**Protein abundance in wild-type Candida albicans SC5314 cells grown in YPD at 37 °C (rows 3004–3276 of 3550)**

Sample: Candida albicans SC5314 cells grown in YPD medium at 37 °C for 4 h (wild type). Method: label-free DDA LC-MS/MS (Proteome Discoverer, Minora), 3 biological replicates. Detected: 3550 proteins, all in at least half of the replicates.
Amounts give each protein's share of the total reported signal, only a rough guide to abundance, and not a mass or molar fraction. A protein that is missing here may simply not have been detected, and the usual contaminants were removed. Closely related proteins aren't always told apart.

| Gene | Accession | Protein | Abundance (ppm) | Found in |
| --- | --- | --- | --- | --- |
| COX10 | A0A1D8PNE8 | Protoheme IX farnesyltransferase, mitochondrial | 2.6 | 3/3 |
| CaO19.4390 | Q59ZZ8 | Uncharacterized protein | 2.6 | 3/3 |
| UBA3 | A0A1D8PPC6 | NEDD8-activating enzyme E1 catalytic subunit | 2.6 | 3/3 |
| MNN1 | Q5AGA0 | Putative alpha-1,3-mannosyltransferase MNN1 | 2.6 | 3/3 |
| FHL1 | Q59ZC8 | Fork-head transcriptional regulator FHL1 | 2.6 | 3/3 |
| KSR1 | Q59RQ2 | 3-ketodihydrosphingosine reductase TSC10 | 2.6 | 3/3 |
| CaO19.7281 | A0A1D8PTU9 | Protein-serine/threonine kinase | 2.6 | 3/3 |
| PIR1 | Q59SF7 | Cell wall mannoprotein PIR1 | 2.6 | 3/3 |
| CaO19.11728 | Q5AGC6 | Glucose-induced degradation complex subunit | 2.6 | 3/3 |
| NCE4 | Q5A5S9 | Nce4p | 2.5 | 2/3 |
| CaO19.3945 | A0A1D8PP07 | PCI domain-containing protein | 2.5 | 3/3 |
| PRP28 | Q59W52 | Pre-mRNA-splicing ATP-dependent RNA helicase PRP28 | 2.5 | 3/3 |
| ATS1 | A0A1D8PTP4 | Ats1p | 2.5 | 3/3 |
| RRN3 | Q59L42 | rDNA-binding RNA polymerase I transcriptional factor | 2.5 | 3/3 |
| CRK1 | Q9Y7W4 | Serine/threonine-protein kinase BUR1 | 2.5 | 3/3 |
| CaO19.580 | A0A1D8PN02 | Restriction of telomere capping protein 4 | 2.5 | 3/3 |
| VCX1 | Q59QB4 | Vacuolar calcium ion transporter | 2.5 | 3/3 |
| PIN4 | A0A1D8PRZ6 | Pin4p | 2.5 | 3/3 |
| ARF1 | P22274 | ADP-ribosylation factor | 2.5 | 3/3 |
| PRP9 | A0A1D8PNA1 | SF3a splicing factor complex subunit | 2.5 | 3/3 |
| TAF4 | Q59U67 | Transcription initiation factor TFIID subunit 4 | 2.5 | 3/3 |
| ECM39 | Q5A5B6 | Mannosyltransferase | 2.4 | 3/3 |
| CaO19.4006 | A0A1D8PP61 | 2-dehydropantoate 2-reductase | 2.4 | 3/3 |
| CAALFM_C209910CA | A0A1D8PIL6 | Dolichyl-diphosphooligosaccharide--protein glycosyltransferase subunit 4 | 2.4 | 3/3 |
| CDC7 | A0A1D8PHD2 | Serine/threonine protein kinase | 2.4 | 3/3 |
| CaO19.1433 | Q59K70 | Hydrolase_4 domain-containing protein | 2.4 | 3/3 |
| HDA3 | A0A1D8PTZ2 | Uncharacterized protein | 2.4 | 3/3 |
| CFD1 | Q59YD9 | Cytosolic Fe-S cluster assembly factor CFD1 | 2.4 | 3/3 |
| RPC11 | Q5A5N9 | DNA-directed RNA polymerase subunit | 2.4 | 3/3 |
| MLO2 | A0A1D8PSR0 | UBR-type domain-containing protein | 2.4 | 3/3 |
| IRE1 | A0A1D8PE76 | Non-specific serine/threonine protein kinase | 2.4 | 3/3 |
| CCR4 | Q5A761 | CCR4-Not complex 3'-5'-exoribonuclease subunit Ccr4 | 2.4 | 3/3 |
| TOS4 | A0A1D8PF67 | Tos4p | 2.4 | 3/3 |
| CaO19.13397 | Q5ANC7 | WW domain-containing protein | 2.4 | 3/3 |
| CaO19.5495 | Q59P41 | RRM domain-containing protein | 2.4 | 3/3 |
| SRB7 | Q5ACU4 | Mediator of RNA polymerase II transcription subunit 21 | 2.4 | 3/3 |
| CaO19.4455 | A0A1D8PDZ7 | Protein IBD2 | 2.4 | 3/3 |
| GRE24 | Q59T49 | Epimerase domain-containing protein | 2.4 | 3/3 |
| VPH1 | A0A1D8PPB0 | V-type proton ATPase subunit a | 2.4 | 3/3 |
| CaO19.11017 | Q59ZI6 | Early meiotic induction protein 1 | 2.4 | 3/3 |
| NAR1 | Q5APK7 | Cytosolic Fe-S cluster assembly factor NAR1 | 2.3 | 3/3 |
| CaO19.229 | A0A1D8PJI9 | Ubiquitin-protein ligase | 2.3 | 3/3 |
| NIP100 | A0A1D8PSM7 | Nip100p | 2.3 | 3/3 |
| RHD3 | Q5A5U4 | Cell wall protein RHD3 | 2.3 | 3/3 |
| CaO19.4014 | A0A1D8PP72 | Metallophos domain-containing protein | 2.3 | 3/3 |
| VTC1 | Q5A7L0 | DUF202 domain-containing protein | 2.3 | 3/3 |
| RPP1 | A0A1D8PD31 | RNA-binding RNA processing protein | 2.3 | 3/3 |
| CaO19.3659 | A0A1D8PPG0 | RNA polymerase II subunit B1 CTD phosphatase RPAP2 homolog | 2.3 | 3/3 |
| CaO19.1082 | A0A1D8PQD1 | Alba domain-containing protein | 2.3 | 3/3 |
| CaO19.13607 | Q5AAT3 | C2H2-type domain-containing protein | 2.3 | 3/3 |
| TIM22 | A0A1D8PI78 | Mitochondrial import inner membrane translocase subunit TIM22 | 2.2 | 3/3 |
| CaO19.2515 | A0A1D8PJ35 | ZZ-type domain-containing protein | 2.2 | 3/3 |
| THI80 | A0A1D8PNT8 | Thiamine pyrophosphokinase | 2.2 | 3/3 |
| CaO19.6905 | A0A1D8PQT1 | Uncharacterized protein | 2.2 | 3/3 |
| CaO19.5254 | Q5A3L6 | Uncharacterized protein | 2.2 | 3/3 |
| SFL2 | Q5AK51 | Transcription factor SFL2 | 2.2 | 3/3 |
| GCN2 | A0A1D8PQT9 | Serine/threonine-protein kinase | 2.2 | 3/3 |
| RAD16 | Q5AI84 | DNA repair protein | 2.2 | 3/3 |
| CaO19.7567 | A0A1D8PU39 | Subtelomeric hrmA-associated cluster protein AFUB-079030/YDR124W-like helical bundle domain-containing protein | 2.2 | 3/3 |
| CaO19.1309 | A0A1D8PLW5 | Uncharacterized protein | 2.2 | 3/3 |
| RLR1 | A0A1D8PH99 | THO complex subunit 2 | 2.2 | 3/3 |
| RNH13 | Q5ABY8 | Ribonuclease H | 2.2 | 3/3 |
| CaO19.3912 | A0A1D8PNX9 | Nitrogen-responsive transcriptional regulator | 2.2 | 3/3 |
| RBD2 | Q5AH12 | Rhomboid-type serine protease 2 | 2.1 | 3/3 |
| CaO19.6464 | A0A1D8PR36 | Uncharacterized protein | 2.1 | 3/3 |
| CaO19.592 | Q59X87 | S-adenosylmethionine-dependent methyltransferase | 2.1 | 3/3 |
| CaO19.14110 | Q5ADM3 | RNA helicase | 2.1 | 3/3 |
| CaO19.13537 | Q59RR5 | Guanine nucleotide exchange factor | 2.1 | 3/3 |
| VPS16 | A0A1D8PDC9 | Probable vacuolar protein sorting-associated protein 16 homolog | 2.1 | 3/3 |
| PRP6 | A0A1D8PFI2 | U4/U6-U5 snRNP complex subunit | 2.1 | 3/3 |
| CaO19.1198 | A0A1D8PPE1 | Mitochondrial intermembrane space cysteine motif-containing protein MIX23 | 2.1 | 3/3 |
| FMP45 | A0A1D8PR25 | Fmp45p | 2.1 | 3/3 |
| BZD98 | Q59T48 | PKS_ER domain-containing protein | 2.1 | 3/3 |
| BIO4 | A0A1D8PS31 | Dethiobiotin synthase | 2 | 3/3 |
| CAALFM_C209830CA | A0A1D8PIL9 | Complex I-B15 | 2 | 3/3 |
| EST1 | A0A1D8PP89 | Est1p | 2 | 3/3 |
| CaO19.3449 | A0A1D8PPK7 | RING-type E3 ubiquitin transferase | 2 | 3/3 |
| CaO19.7527 | A0A1D8PRN0 | Uncharacterized protein | 2 | 3/3 |
| EEP1 | A0A1D8PM02 | Endo/exonuclease/phosphatase domain-containing protein | 2 | 3/3 |
| LIN1 | A0A1D8PTC5 | U5 snRNP complex subunit | 2 | 3/3 |
| CAC2 | A0A1D8PNS7 | Cac2p | 2 | 3/3 |
| CaO19.1189 | A0A1D8PPB4 | NDC10_II domain-containing protein | 2 | 3/3 |
| TUS1 | A0A1D8PDA9 | Rho family guanine nucleotide exchange factor | 2 | 3/3 |
| TPL1 | G1UB68 | Very-long-chain (3R)-3-hydroxyacyl-CoA dehydratase | 2 | 3/3 |
| OPY2 | Q5A753 | Opy2p | 2 | 3/3 |
| CUE3 | A0A1D8PI66 | CUE domain-containing protein | 2 | 3/3 |
| URB2 | Q5ANL8 | Urb2 domain-containing protein | 2 | 3/3 |
| CaO19.5808 | A0A1D8PGX0 | S-adenosylmethionine-dependent methyltransferase | 2 | 3/3 |
| EHD3 | Q5AI24 | 3-hydroxyisobutyryl-CoA hydrolase, mitochondrial | 2 | 3/3 |
| CaO19.5782 | A0A1D8PGT1 | Putative carboxylic ester hydrolase | 2 | 3/3 |
| CaO19.1219 | A0A1D8PQB1 | E3 ubiquitin-protein ligase listerin | 2 | 3/3 |
| CaO19.4795 | A0A1D8PEK0 | Uncharacterized protein | 2 | 3/3 |
| UBI4 | Q5ADS0 | Polyubiquitin | 2 | 2/3 |
| RGT1 | A0A1D8PLL4 | Rgt1p | 2 | 3/3 |
| SNG3 | A0A1D8PRD3 | Sng3p | 1.9 | 3/3 |
| CaO19.5311 | A0A1D8PLY8 | GCR1_C domain-containing protein | 1.9 | 3/3 |
| CaO19.4520 | Q59TB1 | Gluconokinase | 1.9 | 3/3 |
| CaO19.10050 | Q5A9X0 | Methyltransferase type 11 domain-containing protein | 1.9 | 3/3 |
| BET5 | Q5AEG6 | Trafficking protein particle complex subunit | 1.9 | 3/3 |
| SDS3 | A0A1D8PTA8 | Uncharacterized protein | 1.9 | 3/3 |
| CaO19.10672 | A0A1D8PNC3 | Uncharacterized protein | 1.9 | 3/3 |
| RRD2 | Q59ST6 | Serine/threonine-protein phosphatase 2A activator 2 | 1.9 | 3/3 |
| CLF1 | Q5AED6 | Pre-mRNA-splicing factor CLF1 | 1.9 | 3/3 |
| RPB9 | Q59Z24 | DNA-directed RNA polymerase subunit | 1.9 | 3/3 |
| CaO19.12200 | Q5APM8 | SUN domain-containing protein | 1.9 | 3/3 |
| POP4 | A0A1D8PQ05 | Ribonuclease P protein subunit | 1.9 | 3/3 |
| MRE11 | A0A1D8PQT2 | Double-strand break repair protein | 1.9 | 3/3 |
| CaO19.14009 | Q5ADX4 | Putative serine hydrolase | 1.9 | 3/3 |
| BMT6 | Q5ABU8 | Beta-mannosyltransferase 6 | 1.9 | 3/3 |
| INN1 | A0A1D8PSB2 | Inn1p | 1.9 | 3/3 |
| CaO19.5577 | A0A1D8PQ17 | Pantothenate kinase | 1.8 | 3/3 |
| CaO19.1522 | A0A1D8PGI2 | Uncharacterized protein | 1.8 | 3/3 |
| CaO19.1240 | A0A1D8PMC0 | Fmp27p | 1.8 | 3/3 |
| KIS2 | Q5AKY0 | Kis2p | 1.8 | 3/3 |
| CaO19.7905 | A0A1D8PJM6 | Uncharacterized protein | 1.8 | 3/3 |
| CaJ7_0054 | A0A1D8PQK0 | DH domain-containing protein | 1.8 | 3/3 |
| GPT2 | Q5A0J6 | Bifunctional glycerol-3-phosphate/glycerone-phosphate O-acyltransferase | 1.8 | 3/3 |
| MRPL38 | A0A1D8PMU5 | Mitochondrial 54S ribosomal protein YmL38/YmL34 | 1.8 | 3/3 |
| SKY1 | A0A1D8PDS9 | Serine/threonine protein kinase | 1.8 | 3/3 |
| COX16 | Q5ACH7 | Cytochrome c oxidase assembly protein COX16, mitochondrial | 1.8 | 3/3 |
| PIB1 | A0A1D8PU28 | Phosphatidylinositol-3-phosphate-binding ubiquitin-protein ligase | 1.8 | 3/3 |
| CaO19.9550 | Q5AD68 | Uncharacterized protein | 1.8 | 3/3 |
| ATG15 | Q5A4N0 | Putative lipase ATG15 | 1.8 | 3/3 |
| CAALFM_C110750CA | A0A1D8PEY4 | H(+)-transporting V0 sector ATPase subunit e | 1.8 | 3/3 |
| CaO19.5920 | Q5ANI3 | Uncharacterized protein | 1.8 | 3/3 |
| TDS4 | P43072 | Transcription factor IIIB 70 kDa subunit | 1.8 | 3/3 |
| CDC31 | A0A1D8PSM8 | Centrin | 1.7 | 3/3 |
| CaO19.5754 | A0A1D8PQ93 | ADIPOR-like receptor IZH3 | 1.7 | 3/3 |
| CaO19.264 | A0A1D8PJH4 | Cyclin | 1.7 | 3/3 |
| RHB1 | Q5ANA9 | Putative GTPase | 1.7 | 3/3 |
| PFS2 | Q59WJ4 | Polyadenylation factor subunit 2 | 1.7 | 3/3 |
| CaO19.4325 | A0A1D8PNK4 | WD40 repeat-like protein | 1.7 | 3/3 |
| CaO19.5681 | A0A1D8PMU3 | Uncharacterized protein | 1.7 | 3/3 |
| BBH1 | A0A1D8PRK5 | TauD domain-containing protein | 1.7 | 3/3 |
| TRS23 | Q59VY5 | Trafficking protein particle complex subunit | 1.7 | 3/3 |
| RNY1-B | Q5AKB1 | Ribonuclease T2-like 1-B | 1.7 | 3/3 |
| CaO19.4518 | Q59TB3 | Non-specific serine/threonine protein kinase | 1.7 | 3/3 |
| CaO19.7096 | A0A1D8PQJ3 | FAS1 domain-containing protein | 1.7 | 3/3 |
| TRS130 | A0A1D8PME8 | Transport protein particle complex II subunit | 1.7 | 3/3 |
| LTE99 | A0A1D8PHR4 | Mitotic regulator | 1.7 | 3/3 |
| FRP6 | Q5A4K0 | Frp6p | 1.7 | 3/3 |
| MDL2 | A0A1D8PQ34 | Mdl2p | 1.6 | 3/3 |
| CaO19.9235 | Q5AJC5 | Uncharacterized protein | 1.6 | 3/3 |
| ECM15 | A0A1D8PKH0 | Ecm15p | 1.6 | 3/3 |
| FYV10 | Q5A4G9 | Protein FYV10 | 1.6 | 3/3 |
| CaO19.5929 | Q5ANH4 | Uncharacterized protein | 1.6 | 3/3 |
| FYV7 | Q59NQ9 | rRNA-processing protein FYV7 | 1.6 | 3/3 |
| CCL1 | Q59T89 | TFIIH complex kinase subunit | 1.6 | 3/3 |
| CaJ7_0290 | Q5AH72 | Cytochrome c oxidase assembly protein COX20, mitochondrial | 1.6 | 3/3 |
| CaO19.9920 | Q59UI0 | Putative GTPase | 1.6 | 3/3 |
| RSM22 | Q5A2C7 | Mitochondrial 37S ribosomal protein RSM22 | 1.6 | 3/3 |
| INP54 | A0A1D8PNA0 | Phosphoinositide 5-phosphatase | 1.6 | 2/3 |
| PKR1 | A0A1D8PSF9 | Uncharacterized protein | 1.6 | 3/3 |
| SYG1 | A0A1D8PDF2 | Syg1p | 1.6 | 3/3 |
| DNA2 | A0A1D8PPB3 | DNA replication ATP-dependent helicase/nuclease | 1.6 | 3/3 |
| IRS4 | Q59SR6 | Increased rDNA silencing protein 4 | 1.6 | 3/3 |
| CaO19.1043 | A0A1D8PD80 | Lysophosphatidic acid acyltransferase | 1.6 | 3/3 |
| BTS1 | A0A1D8PNS6 | Farnesyltranstransferase | 1.6 | 3/3 |
| NUD1 | Q5ADQ2 | Uncharacterized protein | 1.6 | 3/3 |
| ALG5 | A0A1D8PSA5 | Dolichyl-phosphate beta-glucosyltransferase | 1.6 | 3/3 |
| FMP32 | Q5AIB4 | Uncharacterized protein | 1.6 | 3/3 |
| CaO19.8722 | Q59N64 | Phytanoyl-CoA dioxygenase | 1.6 | 3/3 |
| CaO19.3487 | A0A1D8PTK4 | Uncharacterized protein | 1.5 | 3/3 |
| CaO19.983 | Q59NC8 | LDB19 domain-containing protein | 1.5 | 3/3 |
| PEX3 | A0A1D8PE25 | Peroxin-3 | 1.5 | 3/3 |
| MST1 | A0A1D8PCV0 | Threonyl-tRNA synthetase | 1.5 | 3/3 |
| SWR1 | Q59U81 | Helicase SWR1 | 1.5 | 3/3 |
| CNH1 | A0A1D8PKY1 | Cnh1p | 1.5 | 3/3 |
| CAALFM_C210720CA | Q5A5P7 | Probable magnesium transporter | 1.5 | 3/3 |
| CaO19.5757 | Q5A8J1 | MoCF_biosynth domain-containing protein | 1.5 | 3/3 |
| CaO19.4913 | A0A1D8PFH9 | WD_REPEATS_REGION domain-containing protein | 1.5 | 3/3 |
| NGS1 | A0A1D8PRM0 | Ngs1p | 1.5 | 3/3 |
| PPT2 | Q5A6L4 | Palmitoyl-protein hydrolase 1 | 1.5 | 3/3 |
| CTR86 | Q5AGE5 | Ataxin-10 homolog | 1.5 | 2/3 |
| FTH2 | A0A1D8PRX4 | Fth2p | 1.5 | 3/3 |
| CaO19.449 | A0A1D8PDH0 | Phosphatidyl synthase | 1.5 | 3/3 |
| CaO19.5553 | A0A1D8PPZ9 | L-methionine (R)-S-oxide reductase | 1.5 | 3/3 |
| WSC4 | A0A1D8PFX5 | Wsc4p | 1.5 | 3/3 |
| GNT1 | Q59ZI3 | Glucose N-acetyltransferase 1 | 1.5 | 3/3 |
| SFU1 | Q5AP95 | Suppressor of ferric uptake 1 | 1.5 | 3/3 |
| CaO19.6271 | A0A1D8PDS6 | SAC3/GANP/THP3 conserved domain-containing protein | 1.5 | 3/3 |
| SNX3 | Q5A748 | Sorting nexin-3 | 1.5 | 3/3 |
| CAALFM_C207910CA | A0A1D8PI02 | Uncharacterized protein | 1.4 | 3/3 |
| NEO1 | A0A1D8PDD2 | Phospholipid-transporting ATPase | 1.4 | 3/3 |
| CaO19.1590 | A0A1D8PH44 | Uncharacterized protein | 1.4 | 3/3 |
| GET2 | P0CB63 | Golgi to ER traffic protein 2 | 1.4 | 3/3 |
| CHS2 | A0A1D8PTV3 | Chitin synthase | 1.4 | 3/3 |
| CaO19.3147 | A0A1D8PHR7 | NADH dehydrogenase [ubiquinone] 1 alpha subcomplex assembly factor 3 | 1.4 | 3/3 |
| EBP7 | Q5A0J5 | Ebp7p | 1.4 | 3/3 |
| CaO19.4534 | A0A1D8PCP0 | UBX domain-containing protein | 1.4 | 3/3 |
| BMT4 | Q5ABT8 | Beta-mannosyltransferase 4 | 1.4 | 3/3 |
| UPC2 | Q59QC7 | Sterol uptake control protein 2 | 1.4 | 3/3 |
| PSY2 | A0A1D8PCN8 | Serine/threonine-protein phosphatase 4 regulatory subunit 3 | 1.4 | 3/3 |
| DHR2 | A0A1D8PPJ3 | RNA helicase | 1.4 | 3/3 |
| RAD52 | Q59NG2 | Recombinase | 1.4 | 2/3 |
| SNU114 | A0A1D8PH71 | U5 snRNP GTPase | 1.4 | 3/3 |
| CaO19.757 | A0A1D8PDE5 | Dilute domain-containing protein | 1.3 | 3/3 |
| CaO19.2343 | Q59WF8 | Ubiquitin-binding ESCRT-I subunit protein | 1.3 | 3/3 |
| CaO19.3701 | Q59LZ4 | Arrestin_N domain-containing protein | 1.3 | 3/3 |
| TAF10 | Q5A886 | Transcription initiation factor TFIID subunit 10 | 1.3 | 3/3 |
| PEX20 | A0A1D8PPS0 | Uncharacterized protein | 1.3 | 3/3 |
| TPO3 | A0A1D8PEG8 | Spermine transporter | 1.3 | 3/3 |
| IHD1 | Q5A8I8 | Induced during hyphae development protein 1 | 1.3 | 3/3 |
| RAT1 | Q5AMG5 | 5'-3' exoribonuclease 2 | 1.3 | 2/3 |
| RER2 | Q5AJZ3 | Alkyl transferase | 1.3 | 3/3 |
| JNM1 | A0A1D8PP27 | Uncharacterized protein | 1.3 | 3/3 |
| LST8 | Q59V90 | Target of rapamycin complex subunit LST8 | 1.3 | 3/3 |
| VPS35 | Q59T42 | Vacuolar protein sorting-associated protein 35 | 1.3 | 3/3 |
| PET112 | Q5A9Z1 | Glutamyl-tRNA(Gln) amidotransferase subunit B, mitochondrial | 1.3 | 3/3 |
| CAX4 | Q59VX6 | Dolichyldiphosphatase | 1.3 | 3/3 |
| UBC12 | Q5A7Q5 | NEDD8-conjugating protein | 1.3 | 3/3 |
| CaO19.6351 | A0A1D8PFG3 | EAF domain-containing protein | 1.3 | 3/3 |
| CaO19.7337 | A0A1D8PTY3 | Leucine-rich repeat-containing protein | 1.3 | 3/3 |
| GWT1 | Q873N2 | GPI-anchored wall transfer protein 1 | 1.3 | 3/3 |
| SAP114 | A0A1D8PL91 | SURP motif domain-containing protein | 1.3 | 3/3 |
| ULP2 | A0A1D8PIW0 | SUMO protease | 1.2 | 3/3 |
| SAP100 | A0A1D8PU31 | Putative AAA family ATPase | 1.2 | 3/3 |
| CaO19.7646 | A0A1D8PUA4 | PIH1 N-terminal domain-containing protein | 1.2 | 3/3 |
| KIP3 | A0A1D8PKA4 | Kinesin-like protein | 1.2 | 3/3 |
| CaO19.4007 | A0A1D8PP54 | Protein-lysine N-methyltransferase | 1.2 | 3/3 |
| SMC5 | Q59UE8 | Structural maintenance of chromosomes protein 5 | 1.2 | 3/3 |
| FGR50 | A0A1D8PT71 | Fgr50p | 1.2 | 3/3 |
| BMT1 | Q5ADQ9 | Beta-mannosyltransferase 1 | 1.2 | 3/3 |
| CAALFM_C406860CA | A0A1D8PMQ1 | Cytidine deaminase | 1.2 | 3/3 |
| SHE9 | Q5A0L7 | Sensitive to high expression protein 9 homolog, mitochondrial | 1.2 | 3/3 |
| ECM32 | A0A1D8PT99 | C2H2-type domain-containing protein | 1.2 | 3/3 |
| CaO19.3469 | A0A1D8PPV3 | Uncharacterized protein | 1.2 | 3/3 |
| SWD3 | A0A1D8PPT7 | Swd3p | 1.2 | 3/3 |
| STE13 | Q59M48 | Ste13p | 1.2 | 2/3 |
| MMM1 | Q59SI5 | Maintenance of mitochondrial morphology protein 1 | 1.2 | 3/3 |
| TRY2 | Q59LX5 | Transcriptional regulator of yeast form adherence 2 | 1.2 | 3/3 |
| SNG1 | A0A1D8PJL4 | DUF3533 domain-containing protein | 1.2 | 3/3 |
| ZRT2 | A0A1D8PGN5 | Low-affinity Zn(2+) transporter | 1.2 | 3/3 |
| CaO19.6908 | A0A1D8PQV5 | Dihydrofolate synthetase | 1.2 | 3/3 |
| SAN1 | Q5A9Y7 | Ubiquitin-protein ligase | 1.2 | 3/3 |
| CaO19.13263 | Q5A0H0 | Uncharacterized protein | 1.1 | 3/3 |
| CaO19.6585 | Q5AGV3 | Bola-like protein | 1.1 | 3/3 |
| CMD2 | Q5A3J2 | Carboxymuconolactone decarboxylase-like domain-containing protein | 1.1 | 3/3 |
| CaO19.2516 | A0A1D8PJ36 | Thioredoxin domain-containing protein | 1.1 | 3/3 |
| CaO19.4649 | A0A1D8PLA4 |  | 1.1 | 3/3 |
| OPT2 | Q59UZ4 | Opt2p | 1.1 | 3/3 |
| MKK2 | A0A1D8PHG7 | Mitogen-activated protein kinase kinase | 1.1 | 3/3 |
| RGP1 | A0A1D8PGU6 | Uncharacterized protein | 1.1 | 2/3 |
| SCP1 | A0A1D8PHP1 | Scp1p | 1.1 | 3/3 |
| BRR2 | A0A1D8PMR5 | RNA helicase | 1.1 | 3/3 |
| PRP4 | A0A1D8PU02 | U4/U6-U5 snRNP complex subunit | 1.1 | 2/3 |
| CaO19.7497 | A0A1D8PRP1 | Cullin | 1.1 | 3/3 |
| ORC1 | A0A1D8PCY1 | Origin recognition complex subunit 1 | 1.1 | 3/3 |
| CaO19.7632 | A0A1D8PU90 | Uncharacterized protein | 1.1 | 3/3 |
| CaO19.2846 | Q5A1Z7 | Uncharacterized protein | 1.1 | 3/3 |
| SRD1 | A0A1D8PGG7 | Srd1p | 1.1 | 3/3 |
| HEM4 | A0A1D8PIS5 | Hydroxymethylbilane hydrolyase [cyclizing] | 1.1 | 3/3 |
| CaO19.4423 | A0A1D8PE20 | VASt domain-containing protein | 1.1 | 2/3 |
| CaO19.5626 | A0A1D8PQ50 | Uncharacterized protein | 1.1 | 3/3 |
| CaO19.6741 | A0A1D8PKU6 | Uncharacterized protein | 1.1 | 3/3 |
| RHO2 | A0A1D8PHZ5 | Rho family GTPase | 1.1 | 3/3 |
| CaO19.519 | Q5A6N5 | Uncharacterized protein | 1.1 | 3/3 |
| OCA1 | Q59XY9 | Putative tyrosine-protein phosphatase OCA1 | 1.1 | 3/3 |
| FZD2 | A0A1D8PQE3 | PKS_ER domain-containing protein | 1.1 | 3/3 |
| TAC1 | A0A1D8PN96 | Transcription factor TAC1 | 1.1 | 3/3 |
| DCC1 | A0A1D8PQK7 | Dcc1p | 1 | 3/3 |
| CTA9 | A0A1D8PCF2 | Cta9p | 1 | 3/3 |
| SPP1 | Q5AI35 | Spp1p | 1 | 3/3 |
| CaO19.4110 | A0A1D8PHK4 | Uncharacterized protein | 1 | 3/3 |
| CaO19.2671 | A0A1D8PLS0 | Pyr_redox_2 domain-containing protein | 1 | 3/3 |
| ALG11 | Q59S72 | GDP-Man:Man(3)GlcNAc(2)-PP-Dol alpha-1,2-mannosyltransferase | 1 | 3/3 |
| NDC1 | A0A1D8PPE5 | Uncharacterized protein | 1 | 2/3 |
| KAR3 | A0A1D8PIH0 | Kinesin-like protein | 1 | 3/3 |
| CST6 | Q5AB69 |  | 1 | 3/3 |
| CaO19.4859 | A0A1D8PEQ9 | Vacuolar protein sorting-associated protein 41 | 1 | 3/3 |
| STF2 | A0A1D8PG09 | Stf2p | 0.99 | 3/3 |
| CaO19.1991 | A0A1D8PGD2 | Membrane protein PTM1 | 0.99 | 3/3 |
| TLO1 | A0A1D8PRK6 | Tlo1p | 0.99 | 3/3 |